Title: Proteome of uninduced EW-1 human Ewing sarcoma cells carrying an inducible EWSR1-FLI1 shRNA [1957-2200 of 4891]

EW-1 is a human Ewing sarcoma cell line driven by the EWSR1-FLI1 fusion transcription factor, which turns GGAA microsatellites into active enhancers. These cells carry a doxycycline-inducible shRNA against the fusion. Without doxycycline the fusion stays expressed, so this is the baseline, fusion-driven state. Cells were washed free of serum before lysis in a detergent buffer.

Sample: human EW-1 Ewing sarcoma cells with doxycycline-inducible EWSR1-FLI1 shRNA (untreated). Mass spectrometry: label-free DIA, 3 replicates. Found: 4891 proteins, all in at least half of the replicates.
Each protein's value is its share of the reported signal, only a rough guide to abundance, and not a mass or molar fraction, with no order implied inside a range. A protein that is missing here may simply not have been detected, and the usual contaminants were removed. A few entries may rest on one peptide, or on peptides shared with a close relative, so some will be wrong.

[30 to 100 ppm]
ADISSP (Adipose-secreted signaling protein) [Q9GZN8]; AIDA (Axin interactor, dorsalization-associated protein) [Q96BJ3]; AIP (AH receptor-interacting protein) [O00170]; AKAP8 (A-kinase anchor protein 8) [O43823]; AKAP8L (A-kinase anchor protein 8-like) [Q9ULX6]; AKR7A2 (Aflatoxin B1 aldehyde reductase member 2) [O43488]; ALCAM (CD166 antigen) [Q13740]; ALG5 (Dolichyl-phosphate beta-glucosyltransferase) [Q9Y673]; ALG9 (Alpha-1,2-mannosyltransferase ALG9) [Q9H6U8]; ANK3 (Ankyrin-3) [Q12955]; ANKLE2 (Ankyrin repeat and LEM domain-containing protein 2) [Q86XL3]; ANXA4 (Annexin A4) [P09525]; ARFGAP1 (ADP-ribosylation factor GTPase-activating protein 1) [Q8N6T3]; ARFGEF2 (Brefeldin A-inhibited guanine nucleotide-exchange protein 2) [Q9Y6D5]; ARL1 (ADP-ribosylation factor-like protein 1) [P40616]; ARPC5L (Actin-related protein 2/3 complex subunit 5-like protein) [Q9BPX5]; ATG4B (Cysteine protease ATG4B) [Q9Y4P1]; ATP13A1 (Endoplasmic reticulum transmembrane helix translocase) [Q9HD20]; BAZ2A (Bromodomain adjacent to zinc finger domain protein 2A) [Q9UIF9]; BCAT2 (Branched-chain-amino-acid aminotransferase, mitochondrial) [O15382]; BDH1 (D-beta-hydroxybutyrate dehydrogenase, mitochondrial) [Q02338]; C3 (Complement C3) [P01024]; CBX1 (Chromobox protein homolog 1) [P83916]; CCDC124 (Coiled-coil domain-containing protein 124) [Q96CT7]; CCDC22 (Coiled-coil domain-containing protein 22) [O60826]; CCNB1 (G2/mitotic-specific cyclin-B1) [P14635]; CCNY (Cyclin-Y) [Q8ND76]; CENPB (Major centromere autoantigen B) [P07199]; CFDP1 (Craniofacial development protein 1) [Q9UEE9].
CLINT1 (Clathrin interactor 1) [Q14677]; CLIP1 (CAP-Gly domain-containing linker protein 1) [P30622]; CLTA (Clathrin light chain A) [P09496]; CMTR1 (Cap-specific mRNA (nucleoside-2'-O-)-methyltransferase 1) [Q8N1G2]; CNIH4 (Protein cornichon homolog 4) [Q9P003]; COPS6 (COP9 signalosome complex subunit 6) [Q7L5N1]; CRNKL1 (Crooked neck-like protein 1) [Q9BZJ0]; CRTAP (Cartilage-associated protein) [O75718]; CRYZ (Quinone oxidoreductase) [Q08257]; CTNNB1 (Catenin beta-1) [P35222]; CUL2 (Cullin-2) [Q13617]; CUL4B (Cullin-4B) [Q13620]; CWF19L1 (CWF19-like protein 1) [Q69YN2]; DAD1 (Dolichyl-diphosphooligosaccharide--protein glycosyltransferase subunit DAD1) [P61803]; DCAF13 (DDB1- and CUL4-associated factor 13) [Q9NV06]; DCTN4 (Dynactin subunit 4) [Q9UJW0]; DCXR (L-xylulose reductase) [Q7Z4W1]; DDI2 (Protein DDI1 homolog 2) [Q5TDH0]; DDX10 (Probable ATP-dependent RNA helicase DDX10) [Q13206]; DENND5A (DENN domain-containing protein 5A) [Q6IQ26]; DERA (Deoxyribose-phosphate aldolase) [Q9Y315]; DERL2 (Derlin-2) [Q9GZP9]; DFFA (DNA fragmentation factor subunit alpha) [O00273]; DHFR (Dihydrofolate reductase) [P00374]; DHX38 (Pre-mRNA-splicing factor ATP-dependent RNA helicase PRP16) [Q92620]; DHX8 (ATP-dependent RNA helicase DHX8) [Q14562]; DIABLO (Diablo IAP-binding mitochondrial protein) [Q9NR28]; DLGAP5 (Disks large-associated protein 5) [Q15398]; DNAJC10 (DnaJ homolog subfamily C member 10) [Q8IXB1].
DNAJC7 (DnaJ homolog subfamily C member 7) [Q99615]; DUS3L (tRNA-dihydrouridine(47) synthase [NAD(P)(+)]-like) [Q96G46]; ECHDC1 (Ethylmalonyl-CoA decarboxylase) [Q9NTX5]; ECI1 (Enoyl-CoA delta isomerase 1, mitochondrial) [P42126]; EHD4 (EH domain-containing protein 4) [Q9H223]; ENTPD3 (Ectonucleoside triphosphate diphosphohydrolase 3) [O75355]; EPS15L1 (Epidermal growth factor receptor substrate 15-like 1) [Q9UBC2]; ERO1A (ERO1-like protein alpha) [Q96HE7]; EXOC7 (Exocyst complex component 7) [Q9UPT5]; FAF1 (FAS-associated factor 1) [Q9UNN5]; FAHD1 (Oxaloacetate tautomerase FAHD1, mitochondrial) [Q6P587]; FANCD2 (Fanconi anemia group D2 protein) [Q9BXW9]; FCGRT (IgG receptor FcRn large subunit p51) [P55899]; FKBP11 (Peptidyl-prolyl cis-trans isomerase FKBP11) [Q9NYL4]; FKBP2 (Peptidyl-prolyl cis-trans isomerase FKBP2) [P26885]; FRG1 (Protein FRG1) [Q14331]; FXN (Frataxin, mitochondrial) [Q16595]; GALM (Galactose mutarotase) [Q96C23]; GCDH (Glutaryl-CoA dehydrogenase, mitochondrial) [Q92947]; GCFC2 (Intron Large complex component GCFC2) [P16383]; GGH (Gamma-glutamyl hydrolase) [Q92820]; GKAP1 (G kinase-anchoring protein 1) [Q5VSY0]; GNE (Bifunctional UDP-N-acetylglucosamine 2-epimerase/N-acetylmannosamine kinase) [Q9Y223]; GNG5 (Guanine nucleotide-binding protein G(I)/G(S)/G(O) subunit gamma-5) [P63218]; GOLGA2 (Golgin subfamily A member 2) [Q08379]; GPATCH8 (G patch domain-containing protein 8) [Q9UKJ3]; GPHN (Gephyrin) [Q9NQX3]; GPKOW (G-patch domain and KOW motifs-containing protein) [Q92917]; GRPEL1 (GrpE protein homolog 1, mitochondrial) [Q9HAV7].
H1-4 (Histone H1.4) [P10412]; HEATR5B (HEAT repeat-containing protein 5B) [Q9P2D3]; HEBP1 (Heme-binding protein 1) [Q9NRV9]; HECTD3 (E3 ubiquitin-protein ligase HECTD3) [Q5T447]; HELLS (Lymphoid-specific helicase) [Q9NRZ9]; HMOX2 (Heme oxygenase 2) [P30519]; HTATSF1 (17S U2 SnRNP complex component HTATSF1) [O43719]; IGSF8 (Immunoglobulin superfamily member 8) [Q969P0]; IMPA1 (Inositol monophosphatase 1) [P29218]; INF2 (Inverted formin-2) [Q27J81]; INTS1 (Integrator complex subunit 1) [Q8N201]; IPO11 (Importin-11) [Q9UI26]; IRGQ (Immunity-related GTPase family Q protein) [Q8WZA9]; ITGB6 (Integrin beta-6) [P18564]; L1RE1 (LINE-1 retrotransposable element ORF1 protein) [Q9UN81]; LAMC1 (Laminin subunit gamma-1) [P11047]; LARP4 (La-related protein 4) [Q71RC2]; LARP4B (La-related protein 4B) [Q92615]; LARP7 (La-related protein 7) [Q4G0J3]; LASP1 (LIM and SH3 domain protein 1) [Q14847]; LGALS9 (Galectin-9) [O00182]; LNPK (Endoplasmic reticulum junction formation protein lunapark) [Q9C0E8]; LPP (Lipoma-preferred partner) [Q93052]; LSG1 (Large subunit GTPase 1 homolog) [Q9H089]; LSS (Lanosterol synthase) [P48449]; M6PR (Cation-dependent mannose-6-phosphate receptor) [P20645]; MAP2K1 (Dual specificity mitogen-activated protein kinase kinase 1) [Q02750]; MEPCE (7SK snRNA methylphosphate capping enzyme) [Q7L2J0]; MESD (LRP chaperone MESD) [Q14696].
MMS19 (MMS19 nucleotide excision repair protein homolog) [Q96T76]; MORC2 (ATPase MORC2) [Q9Y6X9]; MRC2 (C-type mannose receptor 2) [Q9UBG0]; MRM3 (rRNA methyltransferase 3, mitochondrial) [Q9HC36]; MRPL10 (Large ribosomal subunit protein uL10m) [Q7Z7H8]; MRPL13 (Large ribosomal subunit protein uL13m) [Q9BYD1]; MRPL15 (Large ribosomal subunit protein uL15m) [Q9P015]; MRPL44 (Large ribosomal subunit protein mL44) [Q9H9J2]; MRPS22 (Small ribosomal subunit protein mS22) [P82650]; MRPS23 (Small ribosomal subunit protein mS23) [Q9Y3D9]; NAA10 (N-alpha-acetyltransferase 10) [P41227]; NAGK (N-acetyl-D-glucosamine kinase) [Q9UJ70]; NDUFA13 (NADH dehydrogenase [ubiquinone] 1 alpha subcomplex subunit 13) [Q9P0J0]; NDUFB5 (NADH dehydrogenase [ubiquinone] 1 beta subcomplex subunit 5, mitochondrial) [O43674]; NEMF (Ribosome quality control complex subunit NEMF) [O60524]; NGDN (Neuroguidin) [Q8NEJ9]; NHLRC2 (NHL repeat-containing protein 2) [Q8NBF2]; NIP7 (60S ribosome subunit biogenesis protein NIP7 homolog) [Q9Y221]; NIPSNAP2 (Protein NipSnap homolog 2) [O75323]; NMD3 (60S ribosomal export protein NMD3) [Q96D46]; NOC3L (Nucleolar complex protein 3 homolog) [Q8WTT2]; NOP16 (Nucleolar protein 16) [Q9Y3C1]; NOP53 (Ribosome biogenesis protein NOP53) [Q9NZM5]; NPM3 (Nucleoplasmin-3) [O75607]; NT5C3A (Cytosolic 5'-nucleotidase 3A) [Q9H0P0]; NT5E (5'-nucleotidase) [P21589]; NUP37 (Nucleoporin Nup37) [Q8NFH4]; OGFR (Opioid growth factor receptor) [Q9NZT2]; ORC3 (Origin recognition complex subunit 3) [Q9UBD5].
OSGEP (tRNA N6-adenosine threonylcarbamoyltransferase) [Q9NPF4]; PAK4 (Serine/threonine-protein kinase PAK 4) [O96013]; PARN (Poly(A)-specific ribonuclease PARN) [O95453]; PCCA (Propionyl-CoA carboxylase alpha chain, mitochondrial) [P05165]; PECAM1 (Platelet endothelial cell adhesion molecule) [P16284]; PHF6 (PHD finger protein 6) [Q8IWS0]; PLCB3 (1-phosphatidylinositol 4,5-bisphosphate phosphodiesterase beta-3) [Q01970]; PLIN3 (Perilipin-3) [O60664]; POLA1 (DNA polymerase alpha catalytic subunit) [P09884]; POLD2 (DNA polymerase delta subunit 2) [P49005]; POLR1C (DNA-directed RNA polymerases I and III subunit RPAC1) [O15160]; POLR3C (DNA-directed RNA polymerase III subunit RPC3) [Q9BUI4]; PON2 (Serum paraoxonase/arylesterase 2) [Q15165]; PPIG (Peptidyl-prolyl cis-trans isomerase G) [Q13427]; PPM1F (Protein phosphatase 1F) [P49593]; PPP1R8 (Nuclear inhibitor of protein phosphatase 1) [Q12972]; PPP3CA (Protein phosphatase 3 catalytic subunit alpha) [Q08209]; PPRC1 (Peroxisome proliferator-activated receptor gamma coactivator-related protein 1) [Q5VV67]; PQBP1 (Polyglutamine-binding protein 1) [O60828]; PRKRA (Interferon-inducible double-stranded RNA-dependent protein kinase activator A) [O75569]; PRP4K (Serine/threonine-protein kinase PRP4 homolog) [Q13523]; PRPS2 (Ribose-phosphate pyrophosphokinase 2) [P11908]; PRRC1 (Protein PRRC1) [Q96M27]; PRX (Periaxin) [Q9BXM0]; PSAP (Prosaposin) [P07602]; PSMD10 (26S proteasome non-ATPase regulatory subunit 10) [O75832]; PSMF1 (Proteasome inhibitor PI31 subunit) [Q92530]; PUS7 (Pseudouridylate synthase 7 homolog) [Q96PZ0]; PYGL (Glycogen phosphorylase, liver form) [P06737].
RAB3GAP2 (Rab3 GTPase-activating protein non-catalytic subunit) [Q9H2M9]; RABGAP1 (Rab GTPase-activating protein 1) [Q9Y3P9]; RANBP3 (Ran-binding protein 3) [Q9H6Z4]; RBBP5 (Retinoblastoma-binding protein 5) [Q15291]; RBM10 (RNA-binding protein 10) [P98175]; RBM19 (Probable RNA-binding protein 19) [Q9Y4C8]; RBM26 (RNA-binding protein 26) [Q5T8P6]; RBM27 (RNA-binding protein 27) [Q9P2N5]; RCN3 (Reticulocalbin-3) [Q96D15]; RHOA (Transforming protein RhoA) [P61586]; RHOT2 (Mitochondrial Rho GTPase 2) [Q8IXI1]; RMDN3 (Regulator of microtubule dynamics protein 3) [Q96TC7]; RPP30 (Ribonuclease P protein subunit p30) [P78346]; RTN3 (Reticulon-3) [O95197]; SAFB2 (Scaffold attachment factor B2) [Q14151]; SAR1B (Small COPII coat GTPase SAR1B) [Q9Y6B6]; SBF1 (Myotubularin-related protein 5) [O95248]; SCAMP1 (Secretory carrier-associated membrane protein 1) [O15126]; SCAMP2 (Secretory carrier-associated membrane protein 2) [O15127]; SDAD1 (Protein SDA1 homolog) [Q9NVU7]; SEC11A (Signal peptidase complex catalytic subunit SEC11A) [P67812]; SEC16A (Protein transport protein Sec16A) [O15027]; SEC61A1 (Protein transport protein Sec61 subunit alpha isoform 1) [P61619]; SIGMAR1 (Sigma non-opioid intracellular receptor 1) [Q99720]; SLC16A1 (Monocarboxylate transporter 1) [P53985]; SLFN5 (Schlafen family member 5) [Q08AF3]; SLIRP (SRA stem-loop-interacting RNA-binding protein, mitochondrial) [Q9GZT3]; SMARCA1 (SWI/SNF-related matrix-associated actin-dependent regulator of chromatin subfamily A member 1) [P28370]; SMARCE1 (SWI/SNF-related matrix-associated actin-dependent regulator of chromatin subfamily E member 1) [Q969G3].
SNRPF (Small nuclear ribonucleoprotein F) [P62306]; SPCS3 (Signal peptidase complex subunit 3) [P61009]; SPTBN5 (Spectrin beta chain, non-erythrocytic 5) [Q9NRC6]; SPTLC1 (Serine palmitoyltransferase 1) [O15269]; SRSF10 (Serine/arginine-rich splicing factor 10) [O75494]; SRSF4 (Serine/arginine-rich splicing factor 4) [Q08170]; STK4 (Serine/threonine-protein kinase 4) [Q13043]; STOM (Stomatin) [P27105]; STT3B (Dolichyl-diphosphooligosaccharide--protein glycosyltransferase subunit STT3B) [Q8TCJ2]; SUCLG2 (Succinate--CoA ligase [GDP-forming] subunit beta, mitochondrial) [Q96I99]; SWAP70 (Switch-associated protein 70) [Q9UH65]; TAOK1 (Serine/threonine-protein kinase TAO1) [Q7L7X3]; TBR1 (T-box brain protein 1) [Q16650]; TJP2 (Tight junction protein 2) [Q9UDY2]; TMCO1 (Calcium load-activated calcium channel) [Q9UM00]; TMEM33 (Transmembrane protein 33) [P57088]; TMEM70 (Transmembrane protein 70, mitochondrial) [Q9BUB7]; TMOD3 (Tropomodulin-3) [Q9NYL9]; TOMM5 (Mitochondrial import receptor subunit TOM5 homolog) [Q8N4H5]; TRA2A (Transformer-2 protein homolog alpha) [Q13595]; TRAM1 (Translocating chain-associated membrane protein 1) [Q15629]; TRAPPC13 (Trafficking protein particle complex subunit 13) [A5PLN9]; TRRAP (Transformation/transcription domain-associated protein) [Q9Y4A5]; UBR5 (E3 ubiquitin-protein ligase UBR5) [O95071]; UBXN4 (UBX domain-containing protein 4) [Q92575]; UBXN7 (UBX domain-containing protein 7) [O94888]; UNG (Uracil-DNA glycosylase) [P13051]; USP8 (Ubiquitin carboxyl-terminal hydrolase 8) [P40818]; UTP18 (U3 small nucleolar RNA-associated protein 18 homolog) [Q9Y5J1].
VAC14 (Protein VAC14 homolog) [Q08AM6]; VAMP3 (Vesicle-associated membrane protein 3) [Q15836]; VPS16 (Vacuolar protein sorting-associated protein 16 homolog) [Q9H269]; WASHC4 (WASH complex subunit 4) [Q2M389]; WDHD1 (WD repeat and HMG-box DNA-binding protein 1) [O75717]; WHRN (Whirlin) [Q9P202]; ZC3H11A (Zinc finger CCCH domain-containing protein 11A) [O75152]; ZC3H14 (Zinc finger CCCH domain-containing protein 14) [Q6PJT7]; ZC3H18 (Zinc finger CCCH domain-containing protein 18) [Q86VM9]; ZNF622 (Cytoplasmic 60S subunit biogenesis factor ZNF622) [Q969S3]; ZNF766 (Zinc finger protein 766) [Q5HY98]; ZPR1 (Zinc finger protein ZPR1) [O75312].